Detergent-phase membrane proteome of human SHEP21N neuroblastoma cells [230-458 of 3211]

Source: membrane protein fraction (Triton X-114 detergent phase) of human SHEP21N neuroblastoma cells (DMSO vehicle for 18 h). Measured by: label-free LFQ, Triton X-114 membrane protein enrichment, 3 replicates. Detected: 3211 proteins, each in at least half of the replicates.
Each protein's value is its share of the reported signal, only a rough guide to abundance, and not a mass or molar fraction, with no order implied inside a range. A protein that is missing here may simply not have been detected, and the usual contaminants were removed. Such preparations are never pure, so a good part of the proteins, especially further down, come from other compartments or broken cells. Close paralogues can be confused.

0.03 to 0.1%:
gene_name,accession,name,known_location
AAAS,Q9NRG9,Aladin,nucleus and nuclear pore complex
ABCC1,P33527,Multidrug resistance-associated protein 1,cell membrane and basolateral cell membrane
ABCD3,P28288,ATP-binding cassette sub-family D member 3,peroxisome
ADPGK,Q9BRR6,ADP-dependent glucokinase,secreted
AFG3L2,Q9Y4W6,Mitochondrial inner membrane m-AAA protease component AFG3L2,mitochondrion
AGK,Q53H12,"Acylglycerol kinase, mitochondrial",mitochondrion
AHNAK,Q09666,Neuroblast differentiation-associated protein AHNAK,nucleus
AHSA1,O95433,Activator of 90 kDa heat shock protein ATPase homolog 1,cytoplasm and cytosol
ALDH1B1,P30837,"Aldehyde dehydrogenase X, mitochondrial",mitochondrion
ALG5,Q9Y673,Dolichyl-phosphate beta-glucosyltransferase,endoplasmic reticulum
ANKRD13A,Q8IZ07,Ankyrin repeat domain-containing protein 13A,cell membrane and late endosome
ANXA2/ANXA2P2,P07355,Annexin A2,secreted and extracellular space
APOO,Q9BUR5,MICOS complex subunit MIC26,mitochondrion and secreted
ARL1,P40616,ADP-ribosylation factor-like protein 1,Golgi and membrane
ARL8B,Q9NVJ2,ADP-ribosylation factor-like protein 8B,late endosome membrane and lysosome
ARMT1,Q9H993,Damage-control phosphatase ARMT1,
ATAD1,Q8NBU5,Outer mitochondrial transmembrane helix translocase,mitochondrion and peroxisome
ATM,Q13315,Serine-protein kinase ATM,nucleus and cytoplasmic vesicle
ATP13A1,Q9HD20,Endoplasmic reticulum transmembrane helix translocase,endoplasmic reticulum
ATP1B1,P05026,Sodium/potassium-transporting ATPase subunit beta-1,cell membrane and apical cell membrane
ATP2B4,P23634,Plasma membrane calcium-transporting ATPase 4,cell membrane and cell projection
ATP5F1C,P36542,"ATP synthase F(1) complex subunit gamma, mitochondrial",mitochondrion
ATP5ME,P56385,"ATP synthase F(0) complex subunit e, mitochondrial",mitochondrion
ATP5MK,Q96IX5,"ATP synthase F(0) complex subunit k, mitochondrial",mitochondrion
ATP5PD,O75947,"ATP synthase peripheral stalk subunit d, mitochondrial",mitochondrion
ATP5PO,P48047,"ATP synthase peripheral stalk subunit OSCP, mitochondrial",mitochondrion
ATP6V1H,Q9UI12,V-type proton ATPase subunit H,cytoplasmic vesicle and clathrin-coated vesicle membrane
ATR,Q13535,Serine/threonine-protein kinase ATR,nucleus and chromosome
ATXN10,Q9UBB4,Ataxin-10,cytoplasm and perinuclear region
AUP1,Q9Y679,Lipid droplet-regulating VLDL assembly factor AUP1,endoplasmic reticulum and lipid droplet
BANF1,O75531,Barrier-to-autointegration factor,nucleus and chromosome
BCL2L13,Q9BXK5,Bcl-2-like protein 13,mitochondrion and nucleus
BPNT2,Q9NX62,"Golgi-resident adenosine 3',5'-bisphosphate 3'-phosphatase",Golgi
BRAT1,Q6PJG6,Integrator complex assembly factor BRAT1,nucleus and cytoplasm
BTAF1,O14981,TATA-binding protein-associated factor 172,nucleus
BZW1,Q7L1Q6,eIF5-mimic protein 2,
BZW2,Q9Y6E2,eIF5-mimic protein 1,cytoplasm
CCT2,P78371,T-complex protein 1 subunit beta,cytoplasm
CCT7,Q99832,T-complex protein 1 subunit eta,cytoplasm
CCT8,P50990,T-complex protein 1 subunit theta,cytoplasm and cytoskeleton
CD81,P60033,CD81 antigen,cell membrane and basolateral cell membrane
CDC42,P60953,Cell division control protein 42 homolog,cell membrane and cytoplasm
CISD1,Q9NZ45,CDGSH iron-sulfur domain-containing protein 1,mitochondrion
CLPTM1,O96005,Putative lipid scramblase CLPTM1,membrane
CLPTM1L,Q96KA5,Lipid scramblase CLPTM1L,endoplasmic reticulum
CNP,P09543,"2',3'-cyclic-nucleotide 3'-phosphodiesterase",membrane and melanosome
COA3,Q9Y2R0,"Cytochrome c oxidase assembly factor 3 homolog, mitochondrial",mitochondrion
COG7,P83436,Conserved oligomeric Golgi complex subunit 7,Golgi
COPB1,P53618,Coatomer subunit beta,cytoplasm and Golgi
COX7A2L,O14548,"Cytochrome c oxidase subunit 7A2-like, mitochondrial",mitochondrion
CPT1A,P50416,"Carnitine O-palmitoyltransferase 1, liver isoform",mitochondrion
CPT2,P23786,"Carnitine O-palmitoyltransferase 2, mitochondrial",mitochondrion
CTSD,P07339,Cathepsin D,lysosome and melanosome
CYB5R1,Q9UHQ9,NADH-cytochrome b5 reductase 1,membrane
CYP20A1,Q6UW02,Cytochrome P450 20A1,membrane
DAD1,P61803,Dolichyl-diphosphooligosaccharide--protein glycosyltransferase subunit DAD1,endoplasmic reticulum
DERL1,Q9BUN8,Derlin-1,endoplasmic reticulum
DHCR24,Q15392,Delta(24)-sterol reductase,endoplasmic reticulum and Golgi
DHRS7,Q9Y394,Dehydrogenase/reductase SDR family member 7,endoplasmic reticulum
DNAAF5,Q86Y56,Dynein axonemal assembly factor 5,cytoplasm and dynein axonemal particle
DNAJC11,Q9NVH1,DnaJ homolog subfamily C member 11,mitochondrion
DNAJC7,Q99615,DnaJ homolog subfamily C member 7,cytoplasm and nucleus
DPM1,O60762,Dolichol-phosphate mannosyltransferase subunit 1,endoplasmic reticulum
EBP,Q15125,"3-beta-hydroxysteroid-Delta(8),Delta(7)-isomerase",endoplasmic reticulum and nucleus
EHD1,Q9H4M9,EH domain-containing protein 1,recycling endosome membrane and early endosome membrane
EHD4,Q9H223,EH domain-containing protein 4,early endosome membrane and recycling endosome membrane
EIF3E,P60228,Eukaryotic translation initiation factor 3 subunit E,cytoplasm and nucleus
EIF4G1,Q04637,Eukaryotic translation initiation factor 4 gamma 1,cytoplasm and nucleus
EIF4G2,P78344,Eukaryotic translation initiation factor 4 gamma 2,
EMC1,Q8N766,ER membrane protein complex subunit 1,endoplasmic reticulum
EMC3,Q9P0I2,ER membrane protein complex subunit 3,endoplasmic reticulum
EMC7,Q9NPA0,Endoplasmic reticulum membrane protein complex subunit 7,endoplasmic reticulum
EMD,P50402,Emerin,nucleus
ENDOD1,O94919,Endonuclease domain-containing 1 protein,secreted
EPRS1,P07814,Bifunctional glutamate/proline--tRNA ligase,cytoplasm and cytosol
ERGIC1,Q969X5,Endoplasmic reticulum-Golgi intermediate compartment protein 1,endoplasmic reticulum and Golgi
ERLIN1,O75477,Erlin-1,endoplasmic reticulum
ESYT1,Q9BSJ8,Extended synaptotagmin-1,endoplasmic reticulum and cell membrane
ETFA,P13804,"Electron transfer flavoprotein subunit alpha, mitochondrial",mitochondrion
FAM177A1,Q8N128,Protein FAM177A1,
FASTKD2,Q9NYY8,"FAST kinase domain-containing protein 2, mitochondrial",mitochondrion
FASTKD5,Q7L8L6,"FAST kinase domain-containing protein 5, mitochondrial",mitochondrion
FLNA,P21333,Filamin-A,cytoplasm and cell cortex
FLNC,Q14315,Filamin-C,cytoplasm and membrane
FLOT1,O75955,Flotillin-1,cell membrane and endosome
FLOT2,Q14254,Flotillin-2,cell membrane and membrane
GALNT7,Q86SF2,N-acetylgalactosaminyltransferase 7,Golgi
GBF1,Q92538,Golgi-specific brefeldin A-resistance guanine nucleotide exchange factor 1,Golgi and endoplasmic reticulum
GHITM,Q9H3K2,Growth hormone-inducible transmembrane protein,mitochondrion
GNAI2,P04899,Guanine nucleotide-binding protein G(i) subunit alpha-2,cytoplasm and cytoskeleton
GNAQ,P50148,Guanine nucleotide-binding protein G(q) subunit alpha,cell membrane and Golgi
GOSR2,O14653,Golgi SNAP receptor complex member 2,Golgi and endoplasmic reticulum
GPX8,Q8TED1,Probable glutathione peroxidase 8,membrane
GSTK1,Q9Y2Q3,Glutathione S-transferase kappa 1,peroxisome
HACD2,Q6Y1H2,Very-long-chain (3R)-3-hydroxyacyl-CoA dehydratase 2,endoplasmic reticulum
HK1,P19367,Hexokinase-1,mitochondrion and cytoplasm
HK2,P52789,Hexokinase-2,mitochondrion and cytoplasm
HSD17B11,Q8NBQ5,Estradiol 17-beta-dehydrogenase 11,endoplasmic reticulum and lipid droplet
HSD17B12,Q53GQ0,Very-long-chain 3-oxoacyl-CoA reductase,endoplasmic reticulum
HSP90AA1,P07900,Heat shock protein HSP 90-alpha,nucleus and cytoplasm
HSPA8,P11142,Heat shock cognate 71 kDa protein,cytoplasm and melanosome
IARS1,P41252,"Isoleucine--tRNA ligase, cytoplasmic",cytoplasm and cytosol
IDH2,P48735,"Isocitrate dehydrogenase [NADP], mitochondrial",mitochondrion
IDH3B,O43837,"Isocitrate dehydrogenase [NAD] subunit beta, mitochondrial",mitochondrion
ILVBL,A1L0T0,2-hydroxyacyl-CoA lyase 2,endoplasmic reticulum
IPO11,Q9UI26,Importin-11,cytoplasm and nucleus
IPO8,O15397,Importin-8,cytoplasm and nucleus
ITGB1,P05556,Integrin beta-1,cell membrane and cell projection
KNTC1,P50748,Kinetochore-associated protein 1,cytoplasm and nucleus
LAMTOR1,Q6IAA8,Ragulator complex protein LAMTOR1,lysosome and late endosome membrane
LARS1,Q9P2J5,"Leucine--tRNA ligase, cytoplasmic",cytoplasm
LMAN1,P49257,Protein ERGIC-53,endoplasmic reticulum and Golgi
LMNA,P02545,Prelamin-A/C,nucleus and nucleoplasm
LRRC59,Q96AG4,Leucine-rich repeat-containing protein 59,microsome membrane and endoplasmic reticulum
MAN2A1,Q16706,Alpha-mannosidase 2,Golgi
MARS1,P56192,"Methionine--tRNA ligase, cytoplasmic",cytoplasm and cytosol
MBOAT7,Q96N66,Membrane-bound acylglycerophosphatidylinositol O-acyltransferase MBOAT7,endoplasmic reticulum
MDN1,Q9NU22,Midasin,nucleus and nucleolus
MFF,Q9GZY8,Mitochondrial fission factor,mitochondrion and peroxisome
MMS19,Q96T76,MMS19 nucleotide excision repair protein homolog,nucleus and cytoplasm
MON2,Q7Z3U7,Protein MON2 homolog,early endosome membrane
MRPL37,Q9BZE1,Large ribosomal subunit protein mL37,mitochondrion
MSH2,P43246,DNA mismatch repair protein Msh2,nucleus and chromosome
MT-CO2,P00403,Cytochrome c oxidase subunit 2,mitochondrion
MYBBP1A,Q9BQG0,Myb-binding protein 1A,cytoplasm and nucleus
NCAPD2,Q15021,Condensin complex subunit 1,nucleus and cytoplasm
NCLN,Q969V3,BOS complex subunit NCLN,endoplasmic reticulum
NEK7,Q8TDX7,Serine/threonine-protein kinase Nek7,nucleus and cytoplasm
NPM1,P06748,Nucleophosmin,nucleus and nucleolus
NUP85,Q9BW27,Nuclear pore complex protein Nup85,nucleus and nuclear pore complex
OSBPL8,Q9BZF1,Oxysterol-binding protein-related protein 8,endoplasmic reticulum and nucleus
OXA1L,Q15070,Mitochondrial inner membrane protein OXA1L,mitochondrion
PCYOX1,Q9UHG3,Prenylcysteine oxidase 1,lysosome
PDCD6,O75340,Programmed cell death protein 6,endoplasmic reticulum and cytoplasmic vesicle
PDHB,P11177,"Pyruvate dehydrogenase E1 component subunit beta, mitochondrial",mitochondrion
PDS5A,Q29RF7,Sister chromatid cohesion protein PDS5 homolog A,nucleus
PIGS,Q96S52,GPI-anchor transamidase component PIGS,endoplasmic reticulum
PPM1G,O15355,Protein phosphatase 1G,cytoplasm and membrane
PPT1,P50897,Palmitoyl-protein thioesterase 1,lysosome and secreted
PSMA5,P28066,Proteasome subunit alpha type-5,cytoplasm and nucleus
PSMD8,P48556,26S proteasome non-ATPase regulatory subunit 8,
PTCD1,O75127,"Pentatricopeptide repeat-containing protein 1, mitochondrial",mitochondrion
PTPRF,P10586,Receptor-type tyrosine-protein phosphatase F,membrane
PUM1,Q14671,Pumilio homolog 1,cytoplasm and p-body
PVR,P15151,Poliovirus receptor,cell membrane and secreted
RAB13,P51153,Ras-related protein Rab-13,cell membrane and cytoplasmic vesicle membrane
RAB1A,P62820,Ras-related protein Rab-1A,Golgi and endoplasmic reticulum
RAB35,Q15286,Ras-related protein Rab-35,cell membrane and membrane
RAB3GAP1,Q15042,Rab3 GTPase-activating protein catalytic subunit,cytoplasm and endoplasmic reticulum
RAB4A,P20338,Ras-related protein Rab-4A,membrane and cytoplasm
RALA,P11233,Ras-related protein Ral-A,cell membrane and cleavage furrow
RAN,P62826,GTP-binding nuclear protein Ran,nucleus and cytoplasm
RAP2C,Q9Y3L5,Ras-related protein Rap-2c,cytoplasm and recycling endosome membrane
RAVER1,Q8IY67,Ribonucleoprotein PTB-binding 1,nucleus and cytoplasm
RBL1,P28749,Retinoblastoma-like protein 1,nucleus
RCN2,Q14257,Reticulocalbin-2,endoplasmic reticulum
RDH11,Q8TC12,Retinol dehydrogenase 11,endoplasmic reticulum
RETSAT,Q6NUM9,"All-trans-retinol 13,14-reductase",endoplasmic reticulum
RFT1,Q96AA3,Man(5)GlcNAc(2)-PP-dolichol translocation protein RFT1,endoplasmic reticulum
RHOG,P84095,Rho-related GTP-binding protein RhoG,cell membrane
RHOT2,Q8IXI1,Mitochondrial Rho GTPase 2,mitochondrion
RPL11,P62913,Large ribosomal subunit protein uL5,nucleus and nucleolus
RPLP2,P05387,Large ribosomal subunit protein P2,
RPS12,P25398,Small ribosomal subunit protein eS12,cytoplasm and nucleus
RPS15A,P62244,Small ribosomal subunit protein uS8,cytoplasm and nucleus
RPS18,P62269,Small ribosomal subunit protein uS13,cytoplasm
RPS19,P39019,Small ribosomal subunit protein eS19,cytoplasm and nucleus
RPS27,P42677,Small ribosomal subunit protein eS27,cytoplasm and nucleus
RPS9,P46781,Small ribosomal subunit protein uS4,cytoplasm and nucleus
RRAS2,P62070,Ras-related protein R-Ras2,cell membrane and Golgi
S100A6,P06703,Protein S100-A6,nucleus and cytoplasm
SAR1B,Q9Y6B6,Small COPII coat GTPase SAR1B,endoplasmic reticulum and Golgi
SCAMP1,O15126,Secretory carrier-associated membrane protein 1,Golgi and recycling endosome membrane
SCARB1,Q8WTV0,Scavenger receptor class B member 1,cell membrane and membrane
SCCPDH,Q8NBX0,Saccharopine dehydrogenase-like oxidoreductase,
SEC11A,P67812,Signal peptidase complex catalytic subunit SEC11A,endoplasmic reticulum
SEC63,Q9UGP8,Translocation protein SEC63 homolog,endoplasmic reticulum
SERPINH1,P50454,Serpin H1,endoplasmic reticulum
SFXN3,Q9BWM7,Sideroflexin-3,mitochondrion
SIGMAR1,Q99720,Sigma non-opioid intracellular receptor 1,nucleus and cytoplasmic vesicle
SLC25A11,Q02978,Mitochondrial 2-oxoglutarate/malate carrier protein,mitochondrion
SLC25A13,Q9UJS0,"Electrogenic aspartate/glutamate antiporter SLC25A13, mitochondrial",mitochondrion
SLC39A14,Q15043,Metal cation symporter ZIP14,cell membrane and apical cell membrane
SLC7A1,P30825,High affinity cationic amino acid transporter 1,cell membrane
SLIRP,Q9GZT3,"SRA stem-loop-interacting RNA-binding protein, mitochondrial",mitochondrion and nucleus
SMPD4,Q9NXE4,Sphingomyelin phosphodiesterase 4,endoplasmic reticulum and Golgi
SNAP23,O00161,Synaptosomal-associated protein 23,cell membrane and synapse
SPCS3,P61009,Signal peptidase complex subunit 3,endoplasmic reticulum
SPTLC1,O15269,Serine palmitoyltransferase 1,endoplasmic reticulum
STAT3,P40763,Signal transducer and activator of transcription 3,cytoplasm and nucleus
STT3B,Q8TCJ2,Dolichyl-diphosphooligosaccharide--protein glycosyltransferase subunit STT3B,endoplasmic reticulum
STX12,Q86Y82,Syntaxin-12,endosome membrane and Golgi
SYAP1,Q96A49,Synapse-associated protein 1,cytoplasm and perinuclear region
SYNGR2,O43760,Synaptogyrin-2,cytoplasmic vesicle membrane and cytoplasmic vesicle
SYNJ2BP-COX16,A0A087WYV9,"Cytochrome c oxidase assembly protein COX16 homolog, mitochondrial",
SYPL1,Q16563,Synaptophysin-like protein 1,cytoplasmic vesicle membrane and melanosome
TAGLN2,P37802,Transgelin-2,
TARDBP,Q13148,TAR DNA-binding protein 43,nucleus and cytoplasm
TBCD,Q9BTW9,Tubulin-specific chaperone D,cell junction and tight junction
TCP1,P17987,T-complex protein 1 subunit alpha,cytoplasm and cytosol
TELO2,Q9Y4R8,Telomere length regulation protein TEL2 homolog,cytoplasm and membrane
TFB2M,Q9H5Q4,"Dimethyladenosine transferase 2, mitochondrial",mitochondrion
THADA,Q6YHU6,tRNA (32-2'-O)-methyltransferase regulator THADA,
THY1,P04216,Thy-1 membrane glycoprotein,cell membrane
TIMM23,O14925,Mitochondrial import inner membrane translocase subunit Tim23,mitochondrion
TM9SF2,Q99805,Transmembrane 9 superfamily member 2,endosome membrane and Golgi
TM9SF4,Q92544,Transmembrane 9 superfamily member 4,membrane and Golgi
TMED2,Q15363,Transmembrane emp24 domain-containing protein 2,cytoplasmic vesicle membrane and cytoplasmic vesicle
TMED7/TICAM2,Q9Y3B3,Transmembrane emp24 domain-containing protein 7,endoplasmic reticulum and Golgi
TMEM214,Q6NUQ4,Transmembrane protein 214,endoplasmic reticulum
TMX2,Q9Y320,Thioredoxin-related transmembrane protein 2,endoplasmic reticulum and mitochondrion
TMX3,Q96JJ7,Protein disulfide-isomerase TMX3,endoplasmic reticulum
TOMM22,Q9NS69,Mitochondrial import receptor subunit TOM22 homolog,mitochondrion
TRIP13,Q15645,Pachytene checkpoint protein 2 homolog,
TTC27,Q6P3X3,Tetratricopeptide repeat protein 27,
TYMS,P04818,Thymidylate synthase,nucleus and cytoplasm
UBE4A,Q14139,Ubiquitin conjugation factor E4 A,cytoplasm
UCK2,Q9BZX2,Uridine-cytidine kinase 2,
UFL1,O94874,E3 UFM1-protein ligase 1,endoplasmic reticulum and cytoplasm
UQCRQ,O14949,Cytochrome b-c1 complex subunit 8,mitochondrion
VAMP3,Q15836,Vesicle-associated membrane protein 3,early endosome membrane and recycling endosome membrane
VKORC1L1,A0A3B3ISV4,vitamin-K-epoxide reductase (warfarin-sensitive),
VMP1,Q96GC9,Vacuole membrane protein 1,endoplasmic reticulum and cell membrane
WFS1,O76024,Wolframin,endoplasmic reticulum and cytoplasmic vesicle
XPO4,Q9C0E2,Exportin-4,cytoplasm and nucleus
XPO6,Q96QU8,Exportin-6,nucleus and cytoplasm
YARS1,P54577,"Tyrosine--tRNA ligase, cytoplasmic",cytoplasm and nucleus
ZC3HAV1,Q7Z2W4,Zinc finger CCCH-type antiviral protein 1,cytoplasm and nucleus
ZW10,O43264,Centromere/kinetochore protein zw10 homolog,cytoplasm and endoplasmic reticulum